Proteins released into the culture medium by rat precision-cut lung slices

Precision-cut lung slices are thin sections of living lung tissue kept in culture. They preserve the tissue's architecture and mixed cell types, so the medium around them collects proteins that cells secrete or release. Here the proteins in rat lung slice supernatant were captured on magnetic beads and digested in a single-tube workflow designed to yield both intact peptides and proteins from the same small sample.

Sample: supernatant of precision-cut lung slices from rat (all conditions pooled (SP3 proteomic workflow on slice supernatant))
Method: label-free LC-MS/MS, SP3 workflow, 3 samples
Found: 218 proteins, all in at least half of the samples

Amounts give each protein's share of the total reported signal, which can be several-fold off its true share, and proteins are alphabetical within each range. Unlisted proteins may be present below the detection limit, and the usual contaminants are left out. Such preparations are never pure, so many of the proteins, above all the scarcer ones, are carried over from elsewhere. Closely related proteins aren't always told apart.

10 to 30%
H1-4 – Histone H1.4 [usual location: nucleus and chromosome]
Q00715 – Histone H2B type 1 [usual location: nucleus and chromosome]

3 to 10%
Actb – Actin, cytoplasmic 1 [usual location: cytoplasm and cytoskeleton]
Alb – Albumin [usual location: secreted]
H3-3b – Histone H3.3 [usual location: nucleus and chromosome]
Hba1 – Hemoglobin subunit alpha-1/2
P11517 – Hemoglobin subunit beta-2
Tmsb4x – Thymosin beta-4 [usual location: cytoplasm and cytoskeleton]

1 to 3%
B2m – Beta-2-microglobulin [usual location: secreted]
H1-5 – Histone H1.5 [usual location: nucleus and chromosome]
Msn – Moesin [usual location: cell membrane and cytoplasm]
P02262 – Histone H2A type 1 [usual location: nucleus and chromosome]
Ptma – Prothymosin alpha [usual location: nucleus]
Ptms – Parathymosin
Tpm1 – Tropomyosin alpha-1 chain [usual location: cytoplasm and cytoskeleton]

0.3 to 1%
Cald1 – Non-muscle caldesmon [usual location: cytoplasm and cytoskeleton]
Calr – Calreticulin [usual location: endoplasmic reticulum and cytoplasm]
Canx – Calnexin [usual location: endoplasmic reticulum and mitochondrion]
Cavin2 – Caveolae-associated protein 2 [usual location: cytoplasm and cytosol]
Flnc – Filamin-C [usual location: cytoplasm and membrane]
H1-0 – Histone H1.0 [usual location: nucleus and chromosome]
Hmgn2 – Non-histone chromosomal protein HMG-17 [usual location: nucleus and cytoplasm]
Hsp90ab1 – Heat shock protein HSP 90-beta [usual location: cytoplasm and melanosome]
Hsp90b1 – Endoplasmin [usual location: endoplasmic reticulum and sarcoplasmic reticulum lumen]
Map4 – Microtubule-associated protein 4 [usual location: cytoplasm and cytoskeleton]
Marcks – Myristoylated alanine-rich C-kinase substrate [usual location: cell membrane and cytoplasm]
Myh10 – Myosin-10 [usual location: cell projection and lamellipodium]
Myh9 – Myosin-9 [usual location: cytoplasm and cytoskeleton]
Sptan1 – Spectrin alpha chain, non-erythrocytic 1 [usual location: cytoplasm and cytoskeleton]
Tagln2 – Transgelin-2
Tgm2 – Protein-glutamine gamma-glutamyltransferase 2 [usual location: cytoplasm and cytosol]
Tpm2 – Tropomyosin beta chain [usual location: cytoplasm and cytoskeleton]
Tpm4 – Tropomyosin alpha-4 chain [usual location: cytoplasm and cytoskeleton]
Vat1 – Synaptic vesicle membrane protein VAT-1 homolog [usual location: cytoplasm and mitochondrion]
Vcl – Vinculin [usual location: cell membrane and cell junction]
Ywhae – 14-3-3 protein epsilon [usual location: nucleus and cytoplasm]
Ywhag – 14-3-3 protein gamma [usual location: cytoplasm and cytosol]
Ywhaz – 14-3-3 protein zeta/delta [usual location: cytoplasm and melanosome]

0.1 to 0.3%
Actn4 – Alpha-actinin-4 [usual location: nucleus and cytoplasm]
Ager – Advanced glycosylation end product-specific receptor [usual location: cell membrane and cell projection]
Akap2 – A-kinase anchor protein 2 [usual location: apical cell membrane]
Aldoa – Fructose-bisphosphate aldolase A [usual location: cytoplasm and myofibril]
Arhgdia – Rho GDP-dissociation inhibitor 1 [usual location: cytoplasm]
Atp2b1 – Plasma membrane calcium-transporting ATPase 1 [usual location: cell membrane and basolateral cell membrane]
Cavin1 – Caveolae-associated protein 1 [usual location: membrane and caveola]
Ccl2 – C-C motif chemokine 2 [usual location: secreted]
Ces1d – Carboxylesterase 1D [usual location: endoplasmic reticulum and cytoplasm]
Cltb – Clathrin light chain B [usual location: cytoplasmic vesicle membrane and membrane]
Csrp1 – Cysteine and glycine-rich protein 1 [usual location: nucleus]
Cstb – Cystatin-B [usual location: cytoplasm]
Cyb5a – Cytochrome b5 [usual location: endoplasmic reticulum and microsome membrane]
Cycs – Cytochrome c, somatic [usual location: mitochondrion]
Dbi – Acyl-CoA-binding protein [usual location: endoplasmic reticulum and Golgi]
Dpp4 – Dipeptidyl peptidase 4 [usual location: secreted and cell membrane]
Dpysl2 – Dihydropyrimidinase-related protein 2 [usual location: cytoplasm and cytosol]
Eef1a1 – Elongation factor 1-alpha 1 [usual location: cytoplasm and nucleus]
Ehd2 – EH domain-containing protein 2 [usual location: cell membrane and membrane]
Ezr – Ezrin [usual location: apical cell membrane and cell projection]
Fga – Fibrinogen alpha chain [usual location: secreted]
Gpi – Glucose-6-phosphate isomerase [usual location: cytoplasm and secreted]
Gsn – Gelsolin [usual location: secreted and cytoplasm]
H1-1 – Histone H1.1 [usual location: nucleus and chromosome]
H4c2 – Histone H4 [usual location: nucleus and chromosome]
Hmgb1 – High mobility group protein B1 [usual location: nucleus and cytoplasm]
Hmgn5 – High mobility group nucleosome-binding domain-containing protein 5 [usual location: nucleus]
Hnrnpa2b1 – Heterogeneous nuclear ribonucleoproteins A2/B1 [usual location: nucleus and cytoplasm]
Hnrnpc – Heterogeneous nuclear ribonucleoprotein C [usual location: nucleus]
Hnrnpu – Heterogeneous nuclear ribonucleoprotein U [usual location: nucleus and chromosome]
Hspa5 – Endoplasmic reticulum chaperone BiP [usual location: endoplasmic reticulum and melanosome]
Hspa8 – Heat shock cognate 71 kDa protein [usual location: cytoplasm and melanosome]
Lmna – Prelamin-A/C [usual location: nucleus and nucleoplasm]
Lmnb1 – Lamin-B1 [usual location: nucleus]
Lum – Lumican [usual location: secreted and extracellular space]
Macroh2a1 – Core histone macro-H2A.1 [usual location: nucleus and chromosome]
Mcam – Cell surface glycoprotein MUC18 [usual location: cell membrane and perikaryon]
Myl6 – Myosin light polypeptide 6
Ncl – Nucleolin [usual location: nucleus and nucleolus]
Npm1 – Nucleophosmin [usual location: nucleus and nucleolus]
Pdia3 – Protein disulfide-isomerase A3 [usual location: endoplasmic reticulum and melanosome]
Pecam1 – Platelet endothelial cell adhesion molecule [usual location: cell membrane and membrane raft]
Pf4 – Platelet factor 4 [usual location: secreted]
Plvap – Plasmalemma vesicle-associated protein [usual location: cell membrane and membrane]
Ppia – Peptidyl-prolyl cis-trans isomerase A [usual location: cytoplasm and secreted]
Ppib – Peptidyl-prolyl cis-trans isomerase B [usual location: endoplasmic reticulum and melanosome]
Prdx1 – Peroxiredoxin-1 [usual location: cytoplasm]
Prdx6 – Peroxiredoxin-6 [usual location: cytoplasm and lysosome]
Rpl23a – Large ribosomal subunit protein uL23 [usual location: cytoplasm and nucleus]
Rpl4 – Large ribosomal subunit protein uL4 [usual location: cytoplasm]
Rplp2 – Large ribosomal subunit protein P2
Rps3a – Small ribosomal subunit protein eS1 [usual location: cytoplasm and nucleus]
Sdc4 – Syndecan-4 [usual location: membrane and secreted]
Septin11 – Septin-11 [usual location: cytoplasm and cytoskeleton]
Septin7 – Septin-7 [usual location: cytoplasm and chromosome]
Set – Protein SET [usual location: cytoplasm and cytosol]
Stmn1 – Stathmin [usual location: cytoplasm and cytoskeleton]
Tagln – Transgelin [usual location: cytoplasm]
Tf – Serotransferrin [usual location: secreted]
Tjp1 – Tight junction protein ZO-1 [usual location: cell membrane and cell junction]
Tmpo – Lamina-associated polypeptide 2, isoform beta [usual location: nucleus and chromosome]
Tpm3 – Tropomyosin alpha-3 chain [usual location: cytoplasm and cytoskeleton]
Txn – Thioredoxin [usual location: nucleus and cytoplasm]
Vim – Vimentin [usual location: cytoplasm and cytoskeleton]

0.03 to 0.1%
Ace – Angiotensin-converting enzyme [usual location: cell membrane and cytoplasm]
Acta2 – Actin, aortic smooth muscle [usual location: cytoplasm and cytoskeleton]
Akap12 – A-kinase anchor protein 12 [usual location: cytoplasm and cytoskeleton]
Akap5 – A-kinase anchor protein 5 [usual location: postsynaptic recycling endosome membrane and cell projection]
Aldh1a1 – Aldehyde dehydrogenase 1A1 [usual location: cytoplasm and cytosol]
Anxa1 – Annexin A1 [usual location: nucleus and cytoplasm]
Anxa2 – Annexin A2 [usual location: secreted and extracellular space]
Anxa3 – Annexin A3
Anxa4 – Annexin A4 [usual location: zymogen granule membrane]
App – Amyloid-beta precursor protein [usual location: cell membrane and membrane]
Arpc1b – Actin-related protein 2/3 complex subunit 1B [usual location: cytoplasm and cytoskeleton]
Atp5if1 – ATPase inhibitor, mitochondrial [usual location: mitochondrion]
Basp1 – Brain acid soluble protein 1 [usual location: cell membrane and cell projection]
Ca1 – Carbonic anhydrase 1 [usual location: cytoplasm]
Ca2 – Carbonic anhydrase 2 [usual location: cytoplasm and cell membrane]
Cap1 – Adenylyl cyclase-associated protein 1 [usual location: cell membrane]
Capg – Macrophage-capping protein [usual location: nucleus and cytoplasm]
Cast – Calpastatin
Cav1 – Caveolin-1 [usual location: Golgi and cell membrane]
Cct4 – T-complex protein 1 subunit delta [usual location: cytoplasm and melanosome]
Cdc37 – Hsp90 co-chaperone Cdc37 [usual location: cytoplasm]
Cfl1 – Cofilin-1 [usual location: nucleus and cytoplasm]
Clu – Clusterin [usual location: secreted and nucleus]
Crip2 – Cysteine-rich protein 2
Cttn – Src substrate cortactin [usual location: cytoplasm and cytoskeleton]
Des – Desmin [usual location: cytoplasm and myofibril]
Dync1h1 – Cytoplasmic dynein 1 heavy chain 1 [usual location: cytoplasm and cytoskeleton]
Dync1i2 – Cytoplasmic dynein 1 intermediate chain 2 [usual location: cytoplasm and cytoskeleton]
Eno1 – Alpha-enolase [usual location: cytoplasm and cell membrane]
Fabp5 – Fatty acid-binding protein 5 [usual location: cytoplasm and nucleus]
Fgb – Fibrinogen beta chain [usual location: secreted]
Gapdh – Glyceraldehyde-3-phosphate dehydrogenase [usual location: cytoplasm and cytosol]
Gstp1 – Glutathione S-transferase P [usual location: cytoplasm and mitochondrion]
Hdgfl3 – Hepatoma-derived growth factor-related protein 3 [usual location: nucleus]
Hmga1 – High mobility group protein HMG-I/HMG-Y [usual location: nucleus and chromosome]
Hmgb2 – High mobility group protein B2 [usual location: nucleus and chromosome]
Hnrnpa3 – Heterogeneous nuclear ribonucleoprotein A3 [usual location: nucleus]
Hnrnpd – Heterogeneous nuclear ribonucleoprotein D0 [usual location: nucleus and cytoplasm]
Hnrnpm – Heterogeneous nuclear ribonucleoprotein M [usual location: nucleus]
Hp – Haptoglobin [usual location: secreted]
Hsp90aa1 – Heat shock protein HSP 90-alpha [usual location: nucleus and cytoplasm]
Hspe1 – 10 kDa heat shock protein, mitochondrial [usual location: mitochondrion]
Immt – MICOS complex subunit Mic60 [usual location: mitochondrion]
Krt19 – Keratin, type I cytoskeletal 19
Krt7 – Keratin, type II cytoskeletal 7
Krt8 – Keratin, type II cytoskeletal 8 [usual location: cytoplasm and nucleus]
Lasp1 – LIM and SH3 domain protein 1 [usual location: cytoplasm and cell cortex]
Ldha – L-lactate dehydrogenase A chain [usual location: cytoplasm]
Lin7c – Protein lin-7 homolog C [usual location: cell membrane and basolateral cell membrane]
Macf1 – Microtubule-actin cross-linking factor 1 [usual location: cytoplasm and cytoskeleton]
Matr3 – Matrin-3 [usual location: nucleus]
Mdh1 – Malate dehydrogenase, cytoplasmic [usual location: cytoplasm and cytosol]
Mdh2 – Malate dehydrogenase, mitochondrial [usual location: mitochondrion]
Mprip – Myosin phosphatase Rho-interacting protein [usual location: cytoplasm and cytoskeleton]
Nexn – Nexilin [usual location: cytoplasm and cytoskeleton]
Nherf2 – Na(+)/H(+) exchange regulatory cofactor NHE-RF2 [usual location: endomembrane system and nucleus]
Nop58 – Nucleolar protein 58 [usual location: nucleus and nucleolus]
Nucb1 – Nucleobindin-1 [usual location: Golgi and cytoplasm]
P01836 – Ig kappa chain C region, A allele
P4hb – Protein disulfide-isomerase [usual location: endoplasmic reticulum and melanosome]
Pabpc1 – Polyadenylate-binding protein 1 [usual location: cytoplasm and stress granule]
Park7 – Parkinson disease protein 7 homolog [usual location: cell membrane and cytoplasm]
Pdia4 – Protein disulfide-isomerase A4 [usual location: endoplasmic reticulum and melanosome]
Pfn1 – Profilin-1 [usual location: cytoplasm and cytoskeleton]
Pgam1 – Phosphoglycerate mutase 1
Plec – Plectin [usual location: cytoplasm and cytoskeleton]
Plg – Plasminogen [usual location: secreted]
Podxl – Podocalyxin [usual location: apical cell membrane and cell projection]
Prdx2 – Peroxiredoxin-2 [usual location: cytoplasm]
Psme1 – Proteasome activator complex subunit 1
Rai14 – Ankycorbin [usual location: cytoplasm and cytoskeleton]
Rbmx – RNA-binding motif protein, X chromosome [usual location: nucleus]
Rpl17 – Large ribosomal subunit protein uL22 [usual location: cytoplasm]
Rpl26 – Large ribosomal subunit protein uL24 [usual location: cytoplasm]
Rpl5 – Large ribosomal subunit protein uL18 [usual location: cytoplasm and nucleus]
Rpl6 – Large ribosomal subunit protein eL6 [usual location: cytoplasm and cytosol]
Rpl7a – Large ribosomal subunit protein eL8 [usual location: cytoplasm]
Rplp0 – Large ribosomal subunit protein uL10 [usual location: nucleus and cytoplasm]
Rps2 – Small ribosomal subunit protein uS5 [usual location: cytoplasm and nucleus]
Rps3 – Small ribosomal subunit protein uS3 [usual location: cytoplasm and nucleus]
RT1-Aw2 – Class I histocompatibility antigen, Non-RT1.A alpha-1 chain [usual location: membrane]
S100a6 – Protein S100-A6 [usual location: nucleus and cytoplasm]
Sec14l3 – SEC14-like protein 3
Serbp1 – SERPINE1 mRNA-binding protein 1 [usual location: cytoplasm and nucleus]
Sftpd – Pulmonary surfactant-associated protein D [usual location: secreted and extracellular space]
Taldo1 – Transaldolase [usual location: nucleus and cytoplasm]
Tkt – Transketolase
Tmsb10 – Thymosin beta-10 [usual location: cytoplasm and cytoskeleton]
Top1 – DNA topoisomerase 1 [usual location: nucleus and nucleolus]
Tpi1 – Triosephosphate isomerase [usual location: cytoplasm]
Tppp3 – Tubulin polymerization-promoting protein family member 3 [usual location: cytoplasm and cytoskeleton]
Tuba1a – Tubulin alpha-1A chain [usual location: cytoplasm and cytoskeleton]
Tubb5 – Tubulin beta-5 chain [usual location: cytoplasm and cytoskeleton]
Ybx1 – Y-box-binding protein 1 [usual location: cytoplasm and nucleus]
Ywhab – 14-3-3 protein beta/alpha [usual location: cytoplasm and melanosome]
Ywhaq – 14-3-3 protein theta [usual location: cytoplasm]

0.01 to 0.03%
Anp32a – Acidic leucine-rich nuclear phosphoprotein 32 family member A [usual location: nucleus and cytoplasm]
Atox1 – Copper transport protein ATOX1
Atp5pf – ATP synthase peripheral stalk subunit F6, mitochondrial [usual location: mitochondrion]
Cnn1 – Calponin-1
Cotl1 – Coactosin-like protein [usual location: cytoplasm and cytoskeleton]
Erp29 – Endoplasmic reticulum resident protein 29 [usual location: endoplasmic reticulum and melanosome]
Magi3 – Membrane-associated guanylate kinase, WW and PDZ domain-containing protein 3 [usual location: cell membrane and cell junction]
Mapt – Microtubule-associated protein tau [usual location: cytoplasm and cytosol]
Mmp3 – Stromelysin-1 [usual location: secreted and extracellular space]
Nono – Non-POU domain-containing octamer-binding protein [usual location: nucleus and nucleolus]
Nucks1 – Nuclear ubiquitous casein and cyclin-dependent kinase substrate 1 [usual location: nucleus and chromosome]
Ppp1r12a – Protein phosphatase 1 regulatory subunit 12A [usual location: cytoplasm and cytoskeleton]
Psme2 – Proteasome activator complex subunit 2
Rpl19 – Large ribosomal subunit protein eL19 [usual location: cytoplasm]
Rps25 – Small ribosomal subunit protein eS25 [usual location: cytoplasm]
Rps8 – Small ribosomal subunit protein eS8 [usual location: cytoplasm and membrane]
Sod2 – Superoxide dismutase [Mn], mitochondrial [usual location: mitochondrion]
Spp1 – Osteopontin [usual location: secreted]
Tpr – Nucleoprotein TPR [usual location: nucleus and nuclear pore complex]
Vcp – Transitional endoplasmic reticulum ATPase [usual location: cytoplasm and cytosol]

Histones, actin, thymosin beta-4 and prothymosin alpha rank near the top, which points to a large share of the signal coming from damaged or dying cells at the cut surfaces rather than from classical secretion alone. Hemoglobin, albumin and fibrinogen come from blood retained in the lung tissue. The chemokine CCL2 is among the more prominent proteins, consistent with an inflammatory response of the slices in culture. Values are each protein's share of the total measured signal, not absolute amounts.